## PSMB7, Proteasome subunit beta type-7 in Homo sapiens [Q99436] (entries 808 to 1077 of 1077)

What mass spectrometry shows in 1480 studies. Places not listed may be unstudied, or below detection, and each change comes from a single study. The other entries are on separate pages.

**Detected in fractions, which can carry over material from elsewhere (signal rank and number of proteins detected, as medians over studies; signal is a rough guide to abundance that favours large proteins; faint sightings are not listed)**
  LNCaP cells, extracellular vesicles — no. 46 of 3800 (1 study)
  endothelial cells, extracellular vesicles — no. 63 of 1100 (1 study)
  cingulate gyrus, sarkosyl-insoluble fraction — no. 63 of 1100 (1 study)
  tumoroids, culture medium — no. 54 of 760 (1 study)
  IMR-90 cells, soluble fraction — no. 170 of 7100 (1 study)
  red blood cells, membranes — no. 82 of 1100 (1 study)
  melanoma cells, 40S ribosomal subunits — no. 71 of 460 (1 study)
  HEK293F cells, cytosol — no. 180 of 2900 (1 study)
  Brodmann area 39 cortex, sarkosyl-insoluble fraction — no. 120 of 1200 (1 study)
  ASC52telo cells, extracellular vesicles — no. 230 of 3700 (1 study)
  HEK293T cells, extracellular vesicles — no. 180 of 2100 (2 studies, 170 to 180)
  breast fibroblasts, extracellular vesicles — no. 130 of 1100 (1 study)
  iPSC-derived cardiomyocytes, culture medium — no. 180 of 1500 (1 study)
  A549 cells, culture medium — no. 240 of 2900 (2 studies, 170 to 320)
  LS1034 cells, culture medium — no. 360 of 5700 (1 study)
  BLaER1 cells, chromatin — no. 330 of 4800 (1 study)
  SW480 cells, culture medium — no. 300 of 3700 (2 studies, 150 to 450)
  RKO cells, culture medium — no. 240 of 2200 (1 study)
  RL95-2 cells, extracellular vesicles — no. 200 of 1400 (1 study)
  spinal microtissues, culture medium — no. 150 of 830 (1 study)
  H1299 cells, nuclear inclusions — no. 330 of 3300 (1 study)
  apoptotic bodies, extracellular vesicles — no. 270 of 2200 (1 study)
  COLO 205 cells, culture medium — no. 280 of 2200 (1 study)
  1411H cells, culture medium — no. 190 of 990 (1 study)
  BxPC-3 cells, culture medium — no. 310 of 2600 (1 study)
  glioblastoma cells, culture medium — no. 290 of 2300 (2 studies, 270 to 320)
  pancreatic ductal adenocarcinoma cells, secretome — no. 340 of 3100 (1 study)
  PC-3 cells, extracellular vesicles — no. 380 of 3600 (1 study)
  DiFi cells, extracellular nanoparticles — no. 230 of 1300 (1 study)
  HPDE cells, culture medium — no. 280 of 2000 (1 study)
  hippocampus, lysis buffer extract — no. 440 of 4300 (1 study)
  brain microvascular endothelial cells, extracellular vesicles — no. 260 of 1500 (1 study)
  HUVEC, culture medium — no. 380 of 3100 (1 study)
  pancreatic cancer cells, culture medium — no. 250 of 1300 (1 study)
  HCT116 cells, cytoplasm — no. 410 of 3200 (1 study)
  frontal cortex, sarkosyl-insoluble fraction — no. 330 of 2100 (1 study)
  MHCC97L cells, culture medium — no. 240 of 1100 (1 study)
  colorectal cancer cell lines, culture medium — no. 460 of 4100 (1 study)
  JEG-3 cells, extracellular vesicles (Homo sapiens with Zika virus) — no. 300 of 1600 (1 study)
  lung cancer cell lines, culture medium — no. 480 of 4100 (1 study)
  HepG2 cells, culture medium — no. 250 of 1100 (1 study)
  THP-1 cells, culture medium — no. 330 of 2000 (1 study)
  engineered vascular tissue, soluble extract — no. 690 of 8100 (1 study)
  keratinocytes, culture medium — no. 310 of 1600 (1 study)
  K562 cells, NP-40-soluble fraction — no. 580 of 5400 (1 study)
  HEK293 cells, culture medium — no. 340 of 1900 (2 studies, 340 to 350)
  pancreatic cancer stem cells, culture medium — no. 300 of 1400 (1 study)
  MIA PaCa-2 cells, culture medium — no. 400 of 2600 (2 studies, 390 to 420)
  MDA-MB-231 cells, extracellular vesicles — no. 340 of 1800 (1 study)
  U2OS cells, nucleus — no. 450 of 3100 (1 study)
  Caco-2 cells, culture medium — no. 380 of 2100 (2 studies, 230 to 520)
  PLB-985 cells, extracellular vesicles — no. 320 of 1500 (1 study)
  HaCaT cells, culture medium — no. 280 of 1100 (1 study)
  brain microvascular endothelial cells, culture medium — no. 340 of 1700 (1 study)
  OMM2.5 cells, extracellular vesicles — no. 340 of 1600 (1 study)
  16HBE14o- cells, extracellular vesicles — no. 240 of 830 (1 study)
  JEG-3 cells, extracellular vesicles — no. 340 of 1600 (1 study)
  AC16 cells, extracellular vesicles — no. 380 of 2000 (1 study)
  cerebral organoids, extracellular vesicles — no. 310 of 1300 (1 study)
  HCT116 cells, culture medium — no. 430 of 2400 (2 studies, 410 to 450)
  brain microvascular endothelial cells, extracellular vesicles (Homo sapiens with Escherichia coli) — no. 300 of 1200 (1 study)
  HNSCC cell lines, culture medium — no. 480 of 3000 (1 study)
  colorectal cancer organoids, culture medium — no. 550 of 3700 (1 study)
  MIA PaCa-2 cells, membranes — no. 430 of 2300 (1 study)
  HEK293 cells, soluble fraction — no. 600 of 4300 (1 study)
  myotubes, culture medium — no. 460 of 2500 (1 study)
  MDA-MB-231 cells, cytosol — no. 600 of 4200 (1 study)
  pancreatic cancer cell lines, culture medium — no. 600 of 4100 (1 study)
  3D bone model, culture medium — no. 440 of 2300 (1 study)
  foreskin fibroblasts, nucleus — no. 620 of 4500 (1 study)
  fibroblasts, cytosol — no. 740 of 6100 (1 study)
  PLB-985 cells, extracellular vesicles (Homo sapiens with Aspergillus fumigatus) — no. 370 of 1500 (1 study)
  retina, lysis buffer extract — no. 640 of 4400 (1 study)
  AsPC-1 cells, culture medium — no. 350 of 1300 (1 study)
  breast cancer cell lines, culture medium — no. 370 of 1500 (1 study)
  PANC-1 cells, culture medium — no. 460 of 2200 (2 studies)
  fibroblasts, cytosol (Homo sapiens with Murine respirovirus) — no. 760 of 5900 (1 study)
  vascular smooth muscle cells, extracellular vesicles — no. 640 of 3900 (1 study)
  SUIT-2 cells, culture medium — no. 450 of 1900 (1 study)
  KM12L4a cells, culture medium — no. 550 of 2700 (1 study)
  pancreatic stellate cells, culture medium — no. 480 of 2100 (1 study)
  middle frontal gyrus, membranes — no. 430 of 1700 (1 study)
  cancer-associated fibroblasts, culture medium — no. 670 of 4100 (1 study)
  hippocampus, RIPA buffer extract — no. 700 of 4200 (1 study)
  induced pluripotent stem cells, culture medium — no. 430 of 1600 (1 study)
  BEAS-2B cells, cytoplasm — no. 680 of 3800 (1 study)
  kidney organoids, cellular fraction — no. 700 of 4100 (1 study)
  MDA-MB-231 cells, sheddome supernatant — no. 520 of 2100 (1 study)
  MDA-MB-231 cells, culture medium — no. 570 of 2500 (2 studies, 290 to 850)
  HEK293 cells, cytosol — no. 690 of 3500 (1 study)
  NGP cells, plasma membrane — no. 880 of 5500 (1 study)
  HT-29 cells, culture medium — no. 560 of 2200 (1 study)
  Man-13 embryonic stem cells, culture medium — no. 580 of 2300 (1 study)
  MDA-MB-231 cells, membranes — no. 790 of 4300 (1 study)
  MCF-7 cells, extracellular vesicles — no. 550 of 2000 (2 studies, 470 to 620)
  MDA-MB-468 cells, culture medium — no. 600 of 2400 (1 study)
  mesenchymal stromal cells, extracellular vesicles — no. 580 of 2200 (1 study)
  Jurkat cells, extracellular vesicles — no. 690 of 3100 (2 studies, 420 to 960)
  HS-5 cells, culture medium — no. 550 of 1900 (1 study)
  HCT116 cells, nucleus — no. 740 of 3500 (1 study)
  angular gyrus, sarkosyl-insoluble fraction — no. 1100 of 7500 (1 study)
  U2OS cells, mitochondria-enriched membranes — no. 810 of 3900 (1 study)
  U937 cells, culture medium — no. 600 of 2100 (1 study)
  HEK293F cells, cytoplasm — no. 1000 of 5700 (1 study)
  C-33 A cells, cytoplasm — no. 640 of 2300 (1 study)
  A549 cells, late endosomes (Homo sapiens with Influenza A virus) — no. 1100 of 7200 (1 study)
  foreskin fibroblasts, cytoplasm — no. 1000 of 5900 (1 study)
  liver, microsomes — no. 870 of 3800 (1 study)
  induced pluripotent stem cells, mitochondria-enriched membranes — no. 830 of 3300 (1 study)
  Huh7 cells, cytoplasm — no. 1100 of 5700 (1 study)
  HBEC34-KT cells, culture medium — no. 1000 of 5000 (1 study)
  umbilical vein endothelial cells, mitochondria — no. 820 of 2900 (1 study)
  Expi293F cells, extracellular vesicles — no. 840 of 2900 (1 study)
  iPSC-derived astrocytes, extracellular vesicles — no. 960 of 3600 (1 study)
  iPSC-derived motor neurons, synaptosomes — no. 920 of 3300 (1 study)
  retina, RIPA buffer extract — no. 1100 of 4600 (1 study)
  16HBE14o- cells, microvesicles (Homo sapiens with Mycobacteroides abscessus) — no. 1200 of 4500 (1 study)
  neuroblastoma xenograft, plasma membrane — no. 1200 of 4300 (1 study)
  iPSC-derived astrocytes, extracellular vesicles (Homo sapiens with JC polyomavirus) — no. 1100 of 3600 (1 study)
  HEK293T cells, microsomes — no. 1500 of 6400 (1 study)
  glioblastoma cells, mitochondria-associated membranes — no. 1600 of 7500 (1 study)
  NLF cells, plasma membrane — no. 1300 of 4300 (1 study)
  IMR-90 cells, insoluble fraction — no. 1800 of 7300 (1 study)
  A549 cells, early endosomes (Homo sapiens with Influenza A virus) — no. 1800 of 7400 (1 study)

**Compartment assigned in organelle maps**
  proteasome — U2OS cells, Flp-In 293 cells, HEK293 cells, iPSC-CMs, CFBE41o- cells, A549 cells
  cytoplasm — MRC-5 cells, fibroblasts

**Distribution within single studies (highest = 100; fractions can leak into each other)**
  induced pluripotent stem cells 100, neural progenitor cells 68, cortical neurons 36
  liver sinusoidal endothelial cells 100, hepatic stellate cells 100, hepatocytes 90, Kupffer cells 27
  U-937 cells 100, SET-2 cells 84, SIG-M5 cells 83, Mono-Mac-6 cells 82, down to ML-2 cells 16
  NUGC cells 100, MKN cells 71, HFE cells 37
  fractions of trophectoderm stem cells: whole 100
  white adipose tissue 100, adipocytes 95, stromal vascular fraction 45
  AsPC-1 cells 100, SW1990 cells 57, PANC-1 cells 53, HPAC cells 45, down to Panc 10.05 cells 39
  GIN31 cells 100, GIN8 cells 62, astrocytes 43, GIN28 cells 42
  red blood cells 100, reticulocytes 62, bone marrow reticulocytes 15
  fractions of neural stem cells: cytosol 100, whole 87, nucleus 27
  K562 cells 100, MOLM-16 cells 68, NOMO-1 cells 49
  fractions of HEK293T cells: microsomes 100, whole 52, REEP5-positive ER membrane vesicles 47
  fractions of HEK293T cells: microsomes 100, whole 51, SEC61b-positive ER membrane vesicles 39
  fractions of MDA-MB-231 cells: large extracellular vesicles 100, blebbisomes 65, motile vesicles 43, small extracellular vesicles 31

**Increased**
  PeS-9 (4 µM, 48 h) vs DMSO vehicle — human 22Rv1 prostate cancer cells — 2.1x (n=3)
  term vs second trimester gestation — extracellular vesicles isolated from human amniotic fluid — 1.7x (n=6)
  EBV infection (2 days) vs uninfected — primary B cells isolated from human peripheral blood and cultured — 2.3x (n=3)
  EBV infection (4 days) vs uninfected — primary B cells isolated from human peripheral blood and cultured — 3.1x (n=3)
  EBV infection (7 days) vs uninfected — primary B cells isolated from human peripheral blood and cultured — 3x (n=3)
  EBV infection (14 days) vs uninfected — primary B cells isolated from human peripheral blood and cultured — 2.9x (n=3)
  EBV infection (28 days) vs uninfected — primary B cells isolated from human peripheral blood and cultured — 2.6x (n=3)
  SARS-CoV-2 infection (24 h) vs mock — human Calu-3 cells — 1.6x (n=3)
  anti-CD3/CD28 activation with IL-2 (24 h) vs unstimulated — human CD8+ T cells isolated from peripheral blood — quantified only in CD8 24 h (n=3)
  day 43 vs day 0 of differentiation — human cerebral organoids derived from stem cells — 1.6x (n=4)
  day 70 vs day 0 of differentiation — human cerebral organoids derived from stem cells — 1.6x (n=4)
  day 120 vs day 0 of differentiation — human cerebral organoids derived from stem cells — 1.6x (n=4)
  96 h after BCR stimulation vs before stimulation — primary chronic lymphocytic leukemia B cells from peripheral blood of patients, cultured ex vivo — 1.6x (n=6)
  3D bioreactor vs 2D plate culture, exomeres — conditioned medium of human DiFi colorectal cancer cells — 2.2x (n=3)
  5 µM FRB44 vs untreated — patient-derived GNS166 glioma stem cells cultured as adherent neural stem cell cultures — 1.5x (n=4)
  5 µM FRB56 vs untreated — patient-derived GNS166 glioma stem cells cultured as adherent neural stem cell cultures — 1.7x (n=4)
  heat shock vs control — crude chromatin fraction of human HEK293 cells — 4.4x (n=3)
  heat shock followed by recovery vs control — crude chromatin fraction of human HEK293 cells — 3.8x (n=3)
  Httex1 72Q-GFP vs GFP alone — urea-soluble insoluble fraction of human HEK293 cells transfected with huntingtin exon 1 constructs — 5.5x (n=3)
  day 7 vs day 0 of differentiation — human imBMEP-A immortalized bone marrow erythroid progenitor cells — 2.1x (n=8)
  iPSC 201B7 vs parental dermal fibroblasts — human induced pluripotent stem cells 201B7 vs human dermal fibroblasts HDF1388 in culture — 2.3x (n=3)
  ATP6V1E1 knockdown vs non-targeting control — lysosomes isolated by Lyso-IP from human K562 CRISPRi cells (total lysosomal extract) — 1.8x (n=3)
  recurrence vs non-recurrence of hepatocellular carcinoma — distant normal liver tissue (>5 cm from tumour edge) of hepatocellular carcinoma patients — 1.7x (n=3)
  classical Hodgkin lymphoma cells vs germinal centre B cells — laser-microdissected cells from FFPE lymph node tissue of a patient with composite lymphoma — 2.1x (n=4, technical repeats)
  stimulation (anti-CD3/CD28, IL-12, IL-18, 18 h) vs IL-2 only — IL-2 expanded human MAIT cells isolated from blood and cultured — 1.6x (n=4)
  tamoxifen-resistant (TAMR) vs parental, both serum-starved and unstimulated — human MCF7 breast cancer cells — 1.6x (n=3)
  palbociclib (7 days) vs DMSO — serum-free culture medium of human MDA-MB-231 breast cancer cells — 1.4x (n=3)
  formalin-fixed paraffin-embedded vs fresh frozen preservation — WHO grade I meningioma tumour tissue from patients — 1.5x (n=8)
  100 nM crenolanib vs DMSO control — extracellular vesicles secreted by human MOLM-14 acute myeloid leukemia cells — 1.6x (n=3)
  10 nM crenolanib plus 50 nM HPI-1 vs DMSO control — extracellular vesicles secreted by human MOLM-14 acute myeloid leukemia cells — 1.5x (n=3)
  M2c (M-CSF, then IL-10) vs M1 (GM-CSF, then LPS and IFN-γ) — primary human monocyte-derived macrophages differentiated in vitro from blood CD14+ monocytes — 2.1x (n=4)
  DNMT3L knockout vs wild type — chromatin-enriched fraction of human H9 naive pluripotent stem cells — 2.4x (n=3)
  crenolanib vs PDGFB — conditioned medium of human pancreatic stellate cells — 1.8x (n=3)
  differentiated vs undifferentiated, wild type — human SH-SY5Y neuroblastoma cells — 1.9x (n=3)
  abrocitinib 4 weeks vs before treatment, lesional skin — skin tape strips from adults with moderate-to-severe atopic dermatitis, abrocitinib arm — 2.6x (n=11)
  postoperative leakage vs no leakage, day 1 after surgery — postoperative abdominal drain fluid from patients after pancreatic surgery — 1.7x (n=14)
  chronic vs acute stimulation at day 8 — in vitro stimulated primary human T cells — 2x (n=3)
  H2O2 (20 min) vs untreated — chromatin fraction of human U2OS cells — 1.6x (n=4)
  H2O2 (60 min) vs untreated — chromatin fraction of human U2OS cells — 1.6x (n=4)
  reconditioning with whole blood vs decellularized — tissue-engineered human veins — 3.5x (n=15)

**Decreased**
  22Rv1 prostate cancer cells vs benign RWPE-1 cells, both in MEM — human 22Rv1 prostate cancer cells vs human RWPE-1 benign prostate epithelial cells — 1.5x (n=3)
  dBET6-resistant vs parental — human A1847 ovarian cancer cells — 2.7x (n=4)
  thalidomide-degrader-resistant vs parental — human A1847 ovarian cancer cells — 1.5x (n=4)
  Crohn's disease affected area vs control — ascending colon biopsies from pediatric patients — 1.8x (n=32)
  adipogenic differentiation (14 days) vs undifferentiated — human bone marrow-derived mesenchymal stromal cells expanded in culture — 1.6x (n=5)
  bone marrow (immature) reticulocytes vs circulating reticulocytes — human bone marrow reticulocytes vs human circulating reticulocytes isolated from peripheral blood — 4.2x (n=4)
  development group (neonates and infants) vs children and adults — brain microvessels isolated from post-mortem human cortex — 2.4x (n=10)
  inflamed Crohn's disease vs non-IBD control — colon mucosa from surgical resections of humans — 1.9x (n=8)
  interferon gamma (600 ng/ml, 48 h) vs DMSO vehicle control — colorectal cancer patient-derived organoid cells expanded in culture — 2.1x (n=3)
  cortical organoids (IDMA medium) vs undifferentiated iPSCs — 10-week cortical organoids differentiated from human induced pluripotent stem cells vs human induced pluripotent stem cells (UCLiOO017-A-1 line) — 1.7x (n=3)
  cortical organoids (BrainPhys medium) vs undifferentiated iPSCs — 10-week cortical organoids differentiated from human induced pluripotent stem cells vs human induced pluripotent stem cells (UCLiOO017-A-1 line) — 2.3x (n=3)
  STM METTL3 inhibitor vs DMSO — secreted proteins in conditioned medium of cultured human cells — 3.1x (n=4)
  STM METTL3 inhibitor vs DMSO — cultured human cells — 1.4x (n=4)
  V8 protease (24 h) vs vehicle control — culture medium of human HaCaT keratinocytes — 1.6x (n=5)
  MG132 vs DMSO in complete medium — human HEK293T cells — 1.5x (n=4)
  MERS-CoV infection (24 h) vs mock — human Huh7 hepatoma cells — 1.4x (n=3)
  day 5 vs day 3 of doxycycline-induced NGN3 differentiation — human NGN3-inducible iPSC-derived neurons (NGN3m line) differentiated in culture — 1.9x (n=3)
  day 13 of differentiation vs day 0 iPSCs — human Ff-I01 iPSCs differentiated into hepatocyte-like cells in 2D culture — 1.4x (n=3)
  day 17 of differentiation vs day 0 iPSCs — human Ff-I01 iPSCs differentiated into hepatocyte-like cells in 2D culture — 1.5x (n=2)
  lymphocyte-rich hepatocellular carcinoma vs adjacent normal tissue — formalin-fixed paraffin-embedded liver tissue from patients with hepatocellular carcinoma — 2.2x (n=13)
  hepatocellular carcinoma tumor vs adjacent non-tumorous liver — immune cell-depleted cell pellets (tumor, hepatocyte and stromal cells) from liver tissue of patients with hepatocellular carcinoma — 1.8x (n=29)
  HPV8-E7 wild type vs empty vector — culture supernatant of human N/TERT keratinocytes grown on fibronectin — 1.8x (n=6)
  100 nM carfilzomib (4 h) vs DMSO — human OPM2 multiple myeloma cells — 1.6x (n=3)
  pancreatic ductal adenocarcinoma vs normal — formalin-fixed paraffin-embedded pancreas tissue from people — 1.6x (n=9)
  blood frozen at -80 °C for 21 days vs fresh, ultracentrifuged vesicles — erythrocyte membrane vesicles from human donor erythrocytes, purified by ultracentrifugation on a citrate cushion — 14x (n=3)
  day 18 vs day 0 of neuronal induction, 3D culture — human ReNcell neural stem cells differentiated into neurons — 1.8x (n=2)
  2 days after wounding vs 1 day after wounding — full-thickness skin biopsies from leg wounds of healthy older adults — 1.3x (n=14)
  500 nM decitabine vs untreated — human SKOV3-IP1 ovarian cancer cells — 1.6x (n=3)
  oxaliplatin vs untreated, both with scramble siRNA — human SW620 colorectal cancer cells — 4.2x (n=3)
  oxaliplatin vs untreated, both with OGT knockdown — human SW620 colorectal cancer cells — 2.7x (n=3)
  M1-like polarization (IFN-gamma + LPS) vs M0 macrophages — PMA-differentiated human THP-1 macrophages — 1.6x (n=3)

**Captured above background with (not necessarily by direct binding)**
  anti-PPP4R3B vs IgG, control shRNA — immunoprecipitates from human 59M ovarian cancer cells — quantified only in ctrl R3B IP (n=3)
  anti-PPP4R3B vs IgG, CT45 shRNA — immunoprecipitates from human 59M ovarian cancer cells — quantified only in shCT45 R3B IP (n=6)
  nanoparticle set A enrichment vs no nanoparticles — human cerebrospinal fluid peptides in the flow-through of mixed-mode anion exchange glycopeptide enrichment — quantified only in Nanoparticle A (n=2)
  nanoparticle set B enrichment vs no nanoparticles — human cerebrospinal fluid peptides in the flow-through of mixed-mode anion exchange glycopeptide enrichment — quantified only in Nanoparticle B (n=2)
  full-length MKLP2-GFP pull-down vs GFP alone — GFP pull-downs from human cells — quantified only in MKLP2 full-length (n=3)
  TXNDC15-GFP pull-down vs control IP — GFP pull-downs from human cultured epithelial cells — 24x (n=2)
  PSMB4-tagged pull-down vs untagged wild-type control, not crosslinked — streptavidin pull-downs from human HCT116 cells — 430x (n=3)
  RPN11-tag pull-down vs untagged wild-type control, both crosslinked — streptavidin pull-downs from human HCT116 cells — 130x (n=2)
  RPN11-biotin pull-down vs untagged wild-type control, not crosslinked — streptavidin pull-downs from human HCT116 cells — 81x (n=2)
  RPN1-biotin pull-down vs untagged wild-type control, not cross-linked — streptavidin pull-downs from human HCT116 cells — 680x (n=2)
  biotin-tagged PSMB4 pull-down vs untagged wild-type control, both crosslinked — streptavidin pull-downs from in situ SDA-photo-crosslinked human HCT116 cells — 280x (n=3)
  EdU-biotin nascent DNA pull-down vs no biotin-azide control — nascent DNA iPOND pull-downs from human HCT116 cells — 3.7x (n=3)
  ubiquitin bait vs empty beads — affinity enrichments from human HEK293 cell extracts — 11x (n=3)
  SH-SZT2 pull-down (starved) vs SH-GFP pull-down — anti-Strep pull-downs from human HEK293 Flp-In T-REx cells inducibly expressing SH-tagged bait — 9.5x (n=6)
  PSMA4-miniTurbo pull-down vs miniTurbo-only control pull-down, both untreated — streptavidin pull-downs of biotinylated proteins from human HEK293 (Flp-In T-REx) cells expressing PSMA4-miniTurbo vs streptavidin pull-downs of biotinylated proteins from human HEK293 (Flp-In T-REx) cells expressing miniTurbo alone — 13x (n=4)
  SLC6A8 wild-type pull-down vs GFP alone — Strep-Tactin pull-downs from human HEK293 Jump-In cells expressing Strep-HA tagged bait — 9.5x (n=2)
  mature ISG15 bait vs eDHFR bait, both with interferon-α for 24 h — anti-FLAG Virotrap particle pull-downs from human HEK293T cells — 6.4x (n=4)
  non-conjugatable ISG15 bait vs eDHFR bait, both with interferon-α for 24 h — anti-FLAG Virotrap particle pull-downs from human HEK293T cells — 5.7x (n=4)
  ISG15 precursor bait vs eDHFR bait, both with interferon-α for 24 h — anti-FLAG Virotrap particle pull-downs from human HEK293T cells — 5x (n=4)
  ubiquitin pull-down vs empty beads — Strep-Tactin pull-downs from human HEK293T cell lysate — 12x (n=3)
  Strep-tagged ubiquitin pull-down vs empty beads — Strep-Tactin pull-downs from human HEK293T whole cell extract — 18x (n=3)
  PSMA4-BirA* pull-down vs BirA* alone — streptavidin pull-downs from human HEK293T (Flp-In T-REx 293) cells with tetracycline-induced expression of the biotin ligase BirA*, grown with biotin — 59x (n=4)
  PSMC2-BirA* pull-down vs BirA* alone — streptavidin pull-downs from human HEK293T (Flp-In T-REx 293) cells with tetracycline-induced expression of the biotin ligase BirA*, grown with biotin — 4.4x (n=4)
  GPER1-APEX2 with estradiol vs APEX2-NES control — streptavidin pull-downs of biotinylated proteins from human HEK293T cells transiently expressing APEX2 fusion proteins — 6.9x (n=3)
  BBS4-GFP pull-down vs GFP alone — anti-GFP pull-downs from human HEK293T cells transfected with GFP constructs — quantified only in BBS4 bait (n=4)
  BBS6-GFP pull-down vs GFP alone — anti-GFP pull-downs from human HEK293T cells transfected with GFP constructs — quantified only in BBS6 bait (n=4)
  HBc-HA pull-down vs empty vector control pull-down — anti-HA pull-downs from human HepG2-NTCP cells transfected with empty vector or HA-tagged hepatitis B virus core protein — 8x (n=3)
  OB-b3 probe vs parent compound OB-b alone — streptavidin-type (NeutrAvidin) enrichment of probe-labelled proteins from human SJSA-1 cells — 2.7x (n=4)
  probe PP-2 vs parent compound without probe — biotin-neutravidin enrichments of photo-crosslinked, clicked proteins from human SJSA-1 osteosarcoma cells — 2.3x (n=4)
  MX2-TurboID fusion vs TurboID released from MX2 (T2A control), both infected with HSV-1 — streptavidin pull-downs of biotinylated proteins from human U87-MG cells expressing doxycycline-induced MX2 constructs with TurboID — quantified only in MX2 HSV-1 (n=4)

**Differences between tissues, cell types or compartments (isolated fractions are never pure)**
  late vs early endosomes, infected without amphotericin B — Homo sapiens A549 cells — 2x higher (n=3)
  primary adipocytes vs stromal vascular fraction — Homo sapiens — 1.8x higher (n=7)
  density fraction 4 (endo-lysosomal-enriched EVs) vs fraction 1 (plasma membrane-enriched EVs) — extracellular vesicles isolated by density gradient from postmortem brain tissue of individuals with Alzheimer's disease — 3.1x lower (n=8)
  density fraction 8 vs fraction 1 — extracellular vesicles isolated by density gradient from postmortem brain tissue of individuals with Alzheimer's disease — 5.5x lower (n=5)
  CAF secretome vs colorectal cancer cell secretome — Homo sapiens culture medium — 1.3x lower (n=9)
  nucleus vs cytosol, resting cells — Homo sapiens CD4+ T cells — 2.1x lower (n=3)
  membrane/organelle fraction vs cytosol, resting cells — Homo sapiens CD4+ T cells — 1.7x lower (n=3)
  isolated cerebral vessels vs bulk cortical tissue — cortical brain tissue of healthy adult humans — 2x lower (n=4)
  nucleus vs cytoplasm in mock-infected cells — Homo sapiens cultured cells — 16x lower (n=4)
  exomeres vs extracellular vesicle pellet, 2D culture — conditioned medium of human DiFi colorectal cancer cells — 2.9x higher (n=3)
  supermeres vs extracellular vesicle pellet, 2D culture — conditioned medium of human DiFi colorectal cancer cells — quantified only in EV pellet 2D (n=3)
  exomeres vs extracellular vesicle pellet, 3D culture — conditioned medium of human DiFi colorectal cancer cells — 3.8x higher (n=3)
  supermeres vs extracellular vesicle pellet, 3D culture — conditioned medium of human DiFi colorectal cancer cells — 4.8x lower (n=3)
  heavy EVs vs small EVs — conditioned medium of human DiFi colorectal cancer cells grown in a 3D hollow-fiber bioreactor — 31x higher (n=4)
  fibroblastic foci vs IPF alveoli — laser-capture microdissected formalin-fixed lung tissue from humans — 8.1x higher (n=12)
  nuclear vs cytoplasmic fraction, mock-infected — Homo sapiens foreskin fibroblasts — 2.3x higher (n=3)
  plasma membrane vs crude membrane in HBMEC/ciB cells — Homo sapiens HBMEC/ciB cells — 2.5x higher (n=3)
  HBMEC/ciB vs hCMEC/D3 plasma membrane — Homo sapiens plasma membrane — 2.7x higher (n=3)
  nuclear fraction vs cytoplasmic fraction — Homo sapiens HEK293F cells — 2.3x lower (n=4)
  microsomes vs cell lysate — human HEK293T cells expressing cleavable epitope-tagged REEP5 — 1.8x higher (n=3)
  microsomes vs cell lysate — human HEK293T cells expressing cleavable epitope-tagged SEC61b — 1.8x higher (n=3)
  HT-29 cells vs iPSCs — Homo sapiens — 1.5x higher (n=3)
  MCF-7 vs HEK293 cells — Homo sapiens — 1.7x higher (n=3)
  nucleus vs whole cell input — human neural stem cells — 3x lower (n=4)
  nucleus vs cytosol — human neural stem cells — 3.6x lower (n=4)
  PC3 vs 22RV1 cells, both vehicle controls in full medium — Homo sapiens — 1.8x higher (n=2)
  whole adipose tissue vs stromal vascular fraction — Homo sapiens — 1.9x higher (n=7)

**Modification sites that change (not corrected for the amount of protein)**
  K225 acetylation (Q99436): HDAC3 knockout with catalytically inactive HDAC3 vs wild type — human HAP1 cells — 1.4x lower (n=3)
  K237 acetylation (Q99436): KANSL2 knockout vs wild type — human JJN3 multiple myeloma cells — 1.4x higher (n=4)